## Reep5 – Receptor expression-enhancing protein 5 in Rattus norvegicus

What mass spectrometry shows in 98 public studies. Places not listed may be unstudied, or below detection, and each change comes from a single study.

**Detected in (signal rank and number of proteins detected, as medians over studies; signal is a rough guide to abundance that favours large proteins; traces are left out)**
• blood; rank 55 of 1400 (1 study)
• NR8383 cells; rank 170 of 6000 (1 study)
• cultured neuronal cells; rank 340 of 6300 (1 study)
• left ventricle; rank 340 of 5400 (1 study)
• medial prefrontal cortex; rank 450 of 4500 (1 study)
• right atrium; rank 530 of 5700 (1 study)
• lateral septum; rank 440 of 3800 (1 study)
• right ventricle; rank 420 of 3200 (2 studies, 410 to 430)
• bone marrow mesenchymal stromal cells; rank 640 of 7300 (1 study)
• spinal cord; rank 560 of 5500 (4 studies, 140 to 920)
• PC12 cells; rank 460 of 3600 (1 study)
• left atrium; rank 580 of 5600 (1 study)
• cerebral cortex; rank 490 of 3900 (1 study)
• heart left ventricle; rank 520 of 3300 (4 studies, 440 to 1000)
• spinal dorsal horn; rank 380 of 1700 (1 study)
• cortical neurons; rank 530 of 3300 (2 studies, 480 to 580)
• brain; rank 550 of 3200 (9 studies, middle half 480 to 950)
• R28 cells; rank 630 of 4200 (1 study)
• cerebellar white matter; rank 700 of 4900 (1 study)
• INS-1 832/13 cells; rank 570 of 3200 (1 study)
• trigeminal ganglion; rank 740 of 4800 (1 study)
• heart; rank 500 of 2100 (13 studies, middle half 410 to 700)
• lung; rank 780 of 5100 (3 studies, 420 to 1200)
• neocortex; rank 660 of 3300 (1 study)
• nucleus accumbens; rank 890 of 5900 (2 studies, 850 to 920)
• cerebellum molecular layer; rank 830 of 5100 (1 study)
• INS-1E cells; rank 960 of 6300 (2 studies, 940 to 990)
• atrial cardiomyocytes; rank 810 of 4400 (1 study)
• hippocampus; rank 850 of 4200 (10 studies, middle half 640 to 1100)
• skeletal muscle; rank 680 of 2600 (2 studies, 360 to 990)
• spleen; rank 690 of 2600 (1 study)
• primitive heart tube; rank 1200 of 7100 (1 study)
• cardiac fibroblasts; rank 760 of 2800 (1 study)
• oligodendrocyte precursor cells; rank 900 of 3400 (1 study)
• INS-1 cells; rank 1100 of 5000 (1 study)
• cardiomyocytes; rank 880 of 3000 (3 studies, 460 to 1800)
• cardiomyocyte-neuron co-culture; rank 800 of 2500 (1 study)
• muscle; rank 640 of 1400 (1 study)
• medial amygdala; rank 1200 of 4500 (1 study)
• frontal cortex; rank 1400 of 5800 (2 studies)
• testis; rank 1100 of 3000 (4 studies, 700 to 1800)
• submandibular gland; rank 1400 of 4700 (1 study)
• Sertoli cells; rank 1400 of 4400 (1 study)
• RCS cells; rank 1300 of 3400 (1 study)
• heart primordium; rank 1900 of 7200 (1 study)
• kidney tubules; rank 1800 of 5900 (1 study)
• heart ventricle; rank 1100 of 2100 (1 study)
• spermatocytes; rank 1600 of 4300 (1 study)
• kidney; rank 1300 of 2900 (5 studies, 870 to 1800)
• astrocytes; rank 1500 of 3700 (1 study)
• C6 cells; rank 900 of 1300 (1 study)
• liver; rank 1500 of 3300 (10 studies, middle half 970 to 1900)
• neurointermediate lobe of pituitary; rank 2200 of 7400 (2 studies, 1900 to 2400)
• spermatids; rank 1800 of 4200 (1 study)
• primary hepatocytes; rank 1400 of 2200 (1 study)
• thymus; rank 1800 of 3800 (1 study)
• glomerulus; rank 2800 of 6200 (1 study)

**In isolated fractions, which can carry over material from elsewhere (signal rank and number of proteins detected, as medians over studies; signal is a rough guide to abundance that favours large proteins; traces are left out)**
• brain, synaptic vesicles; rank 210 of 2300 (2 studies, 83 to 340)
• INS-1E cells, membranes; rank 610 of 9300 (1 study)
• right ventricle, mitochondria; rank 480 of 2500 (1 study)
• hippocampus, synaptoneurosomes; rank 710 of 3800 (1 study)
• striatum, membranes; rank 580 of 2400 (1 study)
• liver, microsomes; rank 1000 of 5400 (1 study)
• L6 myoblasts, membranes; rank 1100 of 6200 (1 study)
• frontal cortex, synaptosomes; rank 1200 of 6700 (1 study)

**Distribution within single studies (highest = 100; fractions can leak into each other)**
• heart 100, brain 75, skeletal muscle 56, lung 43, down to spleen 19
• skeletal muscle 100, lung 73, kidney 48, testis 47
• tumor cell spheroids 100, angiotumoroids 99, microvascular fragment spheroids 48
• fractions of INS-1E cells: membranes 100, whole 56, nucleus 9, cytoplasm 2

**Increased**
• angiotumoroid (tumor cells plus microvascular fragments) vs microvascular fragment spheroid — angiotumoroids of primary rat breast tumor cells co-cultured with adipose-derived microvascular fragments in low-attachment culture vs spheroids of rat adipose-derived microvascular fragments grown in low-attachment culture — 2.1× (n=4)
• 15 days vs day of myocardial infarction, untreated — heart tissue of rats — quantified only in MI day 15 (n=3)
• 3 days of differentiation vs undifferentiated myoblasts — membrane-enriched fraction of rat L6 myoblast cell line differentiated into myotubes — 1.5× (n=3)
• 7-day myotubes vs undifferentiated myoblasts — membrane-enriched fraction of rat L6 myoblast cell line differentiated into myotubes — 2.6× (n=3)

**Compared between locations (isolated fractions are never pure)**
• brain vs liver — Rattus norvegicus — 2.9× higher (n=3)
• defect callus with scaffold vs contralateral bone, diabetic rats, 21 days — femoral bone tissue of rats — 1.4× lower (n=4)
• cytoplasm vs total lysate — Rattus norvegicus INS-1E cells — 36× lower (n=3)
• nucleus vs total lysate — Rattus norvegicus INS-1E cells — 5.8× lower (n=3)
• left atrium vs left ventricle — heart tissue of rats — 2.8× lower (n=3)
• liver vs brain — Rattus norvegicus — 3.4× lower (n=8, technical repeats)
• skeletal muscle vs liver, both fresh frozen — Rattus norvegicus — 5.3× higher (n=4)
• leg muscle vs kidney — Rattus norvegicus — 2.3× higher (n=4)
• testis vs liver, both fresh frozen — Rattus norvegicus — 3.6× higher (n=4)

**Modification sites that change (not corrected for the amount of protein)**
• S188 phosphorylation (B2RZ37): hyperosmotic stress vs untreated — differentiated rat L6 myotubes — 2.3× higher (n=3)